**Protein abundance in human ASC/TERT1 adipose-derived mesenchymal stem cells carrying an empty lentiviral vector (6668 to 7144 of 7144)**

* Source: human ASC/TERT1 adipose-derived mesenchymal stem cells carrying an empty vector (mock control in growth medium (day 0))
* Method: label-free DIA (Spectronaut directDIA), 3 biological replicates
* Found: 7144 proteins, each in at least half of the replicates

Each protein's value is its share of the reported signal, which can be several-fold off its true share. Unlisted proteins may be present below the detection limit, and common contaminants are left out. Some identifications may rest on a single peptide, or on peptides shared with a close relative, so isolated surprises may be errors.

Gene	Share (ppm)	Found in
NID2	2.2	3/3
ABI3BP	2.2	3/3
FAM219A	2.2	3/3
ABRAXAS1	2.2	2/3
AGRN	2.2	3/3
HOXA10	2.2	3/3
ANKRD16	2.2	3/3
RGPD1/RGPD2	2.2	3/3
DAW1	2.2	3/3
PSEN1	2.2	2/3
VAV1	2.2	3/3
TCEA2	2.2	2/3
JDP2	2.2	2/3
UNC13B	2.2	3/3
MAZ	2.2	3/3
TAF5L	2.2	3/3
ZFC3H1	2.2	3/3
GPRIN1	2.2	3/3
B4GAT1	2.2	2/3
PCNT	2.2	3/3
RNF169	2.1	2/3
ZBED1	2.1	2/3
TAF1	2.1	3/3
NDST2	2.1	3/3
TUT4	2.1	3/3
GPATCH4	2.1	3/3
ESPL1	2.1	2/3
NFRKB	2.1	3/3
FABP4	2.1	3/3
SLC39A6	2.1	3/3
CCDC8	2.1	3/3
CASP2	2.1	3/3
TSLP	2.1	2/3
MAFF	2.1	3/3
KXD1	2.1	3/3
SSBP3	2.1	2/3
BSN	2.1	2/3
DOCK9	2.1	2/3
FAM210A	2.1	2/3
RET	2.1	3/3
ANKRD44	2.1	3/3
NEMP1	2.1	3/3
RFTN2	2.1	3/3
APBB1IP	2.1	2/3
CPNE8	2.1	3/3
TAF4	2.1	3/3
SNX14	2.1	3/3
AMPD3	2.1	2/3
SPG11	2.1	2/3
ZBTB14	2.1	2/3
KDM2A	2	3/3
TNK2	2	2/3
STRADA	2	2/3
ZNF227	2	3/3
VPS13A	2	3/3
ENG	2	3/3
DIAPH3	2	2/3
CCM2	2	3/3
FADS3	2	3/3
PLA2G6	2	2/3
TBX15	2	2/3
PLA2G4A	2	3/3
DEGS1	2	3/3
DDX28	2	2/3
TMEM35A	2	2/3
MYO9A	2	3/3
EHMT1	2	2/3
SPHK2	2	2/3
BDP1	2	2/3
IGFN1	2	2/3
SMURF2	2	3/3
KLHL11	2	3/3
RAB43	2	2/3
ITPKA	2	3/3
PEX1	2	2/3
ABHD4	2	2/3
PIWIL2	2	2/3
TMEM59	2	3/3
MORC2	1.9	3/3
FAM76A	1.9	2/3
BLTP3B	1.9	3/3
ALOX15B	1.9	2/3
CAPN15	1.9	3/3
TENM4	1.9	2/3
ITGB2	1.9	3/3
CIAO3	1.9	2/3
CDIP1	1.9	2/3
STOML1	1.9	2/3
MTHFD2L	1.9	3/3
RAET1L/RAET1G/ULBP2	1.9	2/3
MLPH	1.9	3/3
INO80	1.9	3/3
IREB2	1.9	2/3
KLHL26	1.9	2/3
ENTR1	1.9	3/3
TBP	1.9	3/3
LDHD	1.9	2/3
XYLB	1.9	2/3
LMBRD1	1.9	2/3
DNAH2	1.9	3/3
CTDSPL	1.9	2/3
SAMD9L	1.9	3/3
C3orf38	1.9	3/3
MBIP	1.9	2/3
HSD11B1	1.9	2/3
PPOX	1.9	3/3
AKTIP	1.9	2/3
ARSK	1.8	3/3
ADAM15	1.8	3/3
ZMYND11	1.8	3/3
RNF146	1.8	2/3
ATXN7L3	1.8	3/3
AKAP7	1.8	3/3
MT-CO3	1.8	3/3
PPP2R2C	1.8	2/3
PRR12	1.8	3/3
CSGALNACT2	1.8	2/3
LRRC58	1.8	2/3
DNMT3L	1.8	2/3
ISY1	1.8	3/3
RNF41	1.8	2/3
PRCC	1.8	2/3
EVX2	1.8	2/3
FMNL1	1.8	3/3
TRIM51	1.8	2/3
KRT8	1.8	3/3
SRPX	1.8	3/3
SOAT1	1.8	3/3
RAB30	1.7	3/3
BRPF3	1.7	2/3
GRAMD2B	1.7	3/3
TTI2	1.7	3/3
PET100	1.7	3/3
ASB1	1.7	2/3
B3GNT9	1.7	2/3
SHROOM3	1.7	3/3
PPP1R13L	1.7	2/3
FAM111A	1.7	2/3
RNF17	1.7	2/3
MID1IP1	1.7	2/3
DCBLD2	1.7	3/3
SMG7	1.7	2/3
GOLGA6B	1.7	3/3
REEP4	1.7	2/3
RCBTB2	1.7	2/3
LIN9	1.7	2/3
PPP1R37	1.7	2/3
DRC7	1.7	3/3
JMJD7	1.7	2/3
SERINC3	1.7	3/3
TMEM94	1.7	2/3
RHBDD1	1.7	2/3
ATP8B1	1.7	2/3
GPX7	1.7	2/3
HERC1	1.7	3/3
FBXW9	1.7	2/3
TRMT13	1.7	2/3
TLR1	1.7	2/3
PRR16	1.7	3/3
GEN1	1.7	3/3
CTNNBIP1	1.7	2/3
WDR59	1.7	3/3
SREBF1	1.7	3/3
L3MBTL3	1.7	2/3
BAIAP2L1	1.7	3/3
TSEN54	1.7	2/3
FGD1	1.7	3/3
NEGR1	1.7	3/3
GARIN1B	1.6	3/3
TACC2	1.6	2/3
CMTR2	1.6	3/3
TRPC4AP	1.6	3/3
ADAMTS1	1.6	3/3
ZBTB7A	1.6	2/3
DLGAP5	1.6	3/3
ENGASE	1.6	2/3
GOLGA6L7	1.6	2/3
CDIPT	1.6	3/3
KIAA1671	1.6	2/3
NFATC3	1.6	2/3
MUL1	1.6	3/3
ERCC8	1.6	3/3
KIZ	1.6	3/3
METRN	1.6	2/3
IFI30	1.6	2/3
SECISBP2L	1.6	3/3
FOSL2	1.6	3/3
SBNO2	1.6	2/3
SHCBP1	1.6	3/3
RSAD2	1.6	2/3
ZBTB4	1.6	2/3
MBTPS1	1.6	2/3
RALGAPA1	1.6	2/3
GPATCH2	1.6	2/3
RNF5	1.6	2/3
UPF3B	1.6	3/3
MELTF	1.6	3/3
KATNBL1	1.5	3/3
DENND4A	1.5	3/3
ARHGAP31	1.5	2/3
HLTF	1.5	2/3
UPF3A	1.5	2/3
ZNF22	1.5	3/3
VCAM1	1.5	3/3
CDK1	1.5	2/3
PTS	1.5	3/3
ING5	1.5	2/3
JOSD1	1.5	2/3
TRIM14	1.5	2/3
LIN37	1.5	2/3
DHX40	1.5	3/3
PLEKHM1	1.5	2/3
BAP1	1.5	3/3
PEX3	1.5	3/3
THBS4	1.5	2/3
UNC5B	1.4	3/3
UBXN8	1.4	3/3
ZNHIT2	1.4	2/3
LPGAT1	1.4	3/3
KHDRBS3	1.4	2/3
SELENOK	1.4	2/3
SNAP47	1.4	3/3
ROGDI	1.4	2/3
OFD1	1.4	3/3
TMTC4	1.4	2/3
SPICE1	1.4	2/3
CDYL	1.4	2/3
SLIT3	1.4	2/3
FGF1	1.4	2/3
ALAS1	1.4	3/3
VPS13B	1.4	2/3
STN1	1.4	2/3
STXBP4	1.4	3/3
CEP57L1	1.4	2/3
SV2A	1.4	2/3
PYROXD2	1.4	3/3
UIMC1	1.4	3/3
ABHD13	1.4	3/3
DSG2	1.3	2/3
ZBTB1	1.3	2/3
DTX2	1.3	3/3
ZNF358	1.3	2/3
ZNF595	1.3	2/3
WDHD1	1.3	3/3
FAHD2B	1.3	2/3
ANKRD52	1.3	2/3
RAB3A	1.3	2/3
METTL5	1.3	2/3
SSNA1	1.3	3/3
DIPK1A	1.3	3/3
PRDM10	1.3	2/3
RCAN1	1.3	3/3
DENND4B	1.3	2/3
EEIG1	1.3	3/3
FHIP2B	1.3	2/3
IL1R1	1.3	3/3
MMACHC	1.3	3/3
KIF15	1.3	2/3
FRA10AC1	1.3	3/3
GINS3	1.3	2/3
ATP8B2	1.3	3/3
PRDM16	1.3	2/3
DYNC2I1	1.3	2/3
PITPNM2	1.3	2/3
ZNF346	1.2	2/3
PTP4A1	1.2	2/3
BNIP3	1.2	3/3
C15orf40	1.2	2/3
PBLD	1.2	2/3
CTCF	1.2	2/3
KLHDC2	1.2	2/3
RGPD5	1.2	3/3
TENT4B	1.2	2/3
TRAF3IP2	1.2	3/3
KIF4A	1.2	2/3
CAMTA2	1.2	3/3
ABHD5	1.2	2/3
PRR15	1.2	2/3
FASTKD2	1.2	2/3
TELO2	1.2	2/3
GCNT1	1.2	2/3
GDF9	1.2	2/3
ZNF845	1.2	3/3
AKR1B15/AKR1B10	1.2	2/3
CEP89	1.2	2/3
DGKG	1.2	3/3
RNF216	1.2	2/3
CLN3	1.2	2/3
CCSER2	1.2	2/3
GARRE1	1.2	2/3
BBIP1	1.2	3/3
SMPDL3A	1.2	3/3
ZNF574	1.2	2/3
USP46	1.2	3/3
REPIN1	1.2	3/3
DPY19L3	1.2	3/3
GMIP	1.2	2/3
GSTA4	1.2	3/3
STK40	1.1	2/3
JMJD1C	1.1	2/3
PLEKHB2	1.1	2/3
KIF23	1.1	3/3
CCDC28B	1.1	2/3
SOD3	1.1	2/3
RIOX2	1.1	2/3
PBX2	1.1	3/3
XAF1	1.1	3/3
PIAS1	1.1	3/3
CRYM	1.1	2/3
FAM171A2	1.1	2/3
COA5	1.1	2/3
PLA2G4B	1.1	2/3
ORC3	1.1	2/3
RWDD3	1.1	2/3
TMEM161A	1.1	3/3
SIPA1L3	1.1	2/3
KDELR2	1.1	2/3
CTDSP1	1.1	2/3
APPBP2	1.1	2/3
SERPINB7	1.1	2/3
MINDY2	1	2/3
CEP55	1	2/3
MANBAL	1	2/3
SETX	1	3/3
CASP9	1	3/3
SUZ12	1	3/3
ZFR2	1	3/3
ADAM12	1	2/3
USP30	1	2/3
SUPT20H	1	2/3
TNC	1	2/3
ZMYM1	1	2/3
APOL1	1	2/3
EIF2AK3	1	2/3
LAMA1	1	3/3
MGAT4B	1	2/3
FASTK	1	2/3
GAS1	1	2/3
TNIP1	1	2/3
KIF2C	0.99	2/3
BAZ1A	0.99	2/3
PGGHG	0.98	2/3
CDKN2AIPNL	0.98	2/3
MT-CO1	0.97	2/3
TLR3	0.96	2/3
SYVN1	0.96	2/3
ARHGAP42	0.94	2/3
IP6K1	0.93	3/3
NTHL1	0.93	2/3
LACC1	0.93	3/3
FAAP20	0.91	2/3
XPR1	0.91	2/3
USP38	0.91	2/3
MTSS1	0.9	3/3
PRKG2	0.89	3/3
BLTP3A	0.89	3/3
UHRF1	0.88	2/3
WBP1L	0.87	2/3
NLRP1	0.86	3/3
TBX3	0.85	3/3
ZCCHC7	0.85	2/3
SYN3	0.84	3/3
MBD3	0.84	2/3
TRPM7	0.83	2/3
TBC1D1	0.83	3/3
HEG1	0.82	2/3
CHST7	0.82	3/3
EDRF1	0.82	2/3
SARAF	0.82	2/3
DNAJC14	0.81	2/3
HERPUD1	0.81	2/3
SPOCK1	0.81	2/3
TRIM34	0.81	2/3
LRMDA	0.8	2/3
ZBTB16	0.8	3/3
SZT2	0.8	2/3
PCTP	0.79	2/3
TUBGCP5	0.79	2/3
GDE1	0.78	2/3
DTD2	0.77	2/3
NRDE2	0.75	2/3
COL7A1	0.75	2/3
NAV3	0.75	2/3
CHSY3	0.74	2/3
FUNDC1	0.73	2/3
TSKU	0.73	2/3
ALKBH7	0.73	2/3
POC5	0.72	2/3
TFPI2	0.72	2/3
TTPAL	0.72	3/3
MAP3K6	0.71	2/3
SLC66A2	0.71	3/3
LTBP4	0.7	3/3
NLRP10	0.7	2/3
TP53INP2	0.68	3/3
CRIM1	0.67	2/3
DEF8	0.65	2/3
CNOT8	0.65	2/3
PLA2G12A	0.64	2/3
ZFYVE27	0.64	2/3
TMBIM6	0.63	2/3
DNAL1	0.62	2/3
ANK1	0.61	3/3
NINJ1	0.6	2/3
CCDC97	0.6	2/3
TICRR	0.59	2/3
BANP	0.59	2/3
OSMR	0.59	2/3
ZNF277	0.57	2/3
INHBA	0.57	2/3
ALDH5A1	0.57	2/3
ABCA6	0.57	2/3
SAMD4A	0.56	2/3
NCBP2AS2	0.56	2/3
COL11A1	0.56	2/3
IFT46	0.55	2/3
DALRD3	0.55	2/3
DEPTOR	0.55	2/3
UNC93B1	0.54	3/3
ABLIM1	0.54	2/3
NIM1K	0.53	2/3
PWWP3A	0.53	2/3
TMEM184B	0.51	2/3
SLC25A19	0.51	2/3
DNAH12	0.5	3/3
GDPGP1	0.49	2/3
BMPR2	0.48	2/3
MYO1G	0.48	2/3
VHL	0.48	2/3
CXCL12	0.47	2/3
LDHAL6A	0.45	3/3
TMEM256	0.44	2/3
MED28	0.43	2/3
RBM43	0.43	3/3
ANLN	0.43	2/3
ZNF587B	0.42	2/3
TARBP1	0.41	3/3
MT1H	0.4	2/3
SULT1A3/SULT1A4	0.38	2/3
GLCE	0.38	2/3
CPXM2	0.37	3/3
MTUS1	0.36	3/3
USP33	0.36	2/3
CRCP	0.34	2/3
TANGO6	0.33	3/3
CNEP1R1	0.33	2/3
KATNAL1	0.32	2/3
RFX4	0.32	2/3
RFK	0.32	3/3
PEDS1	0.29	2/3
ZFAND5	0.27	2/3
UBE2E2	0.27	2/3
RRP36	0.22	2/3
POF1B	0.21	3/3
ST7	0.2	2/3
SCUBE3	0.18	2/3
ORC2	0.17	2/3
GHRH	0.17	3/3
DNAJC24	0.16	2/3
PRMT2	0.12	2/3
CILP	0.11	2/3
NAPEPLD	0.095	2/3
SULT4A1	0.088	2/3
ZNF521	0.081	2/3
N4BP2	0.074	2/3
CCDC39	0.022	2/3
TRIM16L	0.0058	3/3
SKOR1	0.0022	2/3
PIK3CD	0.0019	2/3
NGFR	0.0015	3/3
EPHA8	0.0012	3/3
CITED2	0.001	3/3
PDE10A	0.00061	2/3
TAF8	0.00059	2/3
GTF3C6	0.00051	2/3
CEP126	0.0005	2/3
DHFR	0.00034	2/3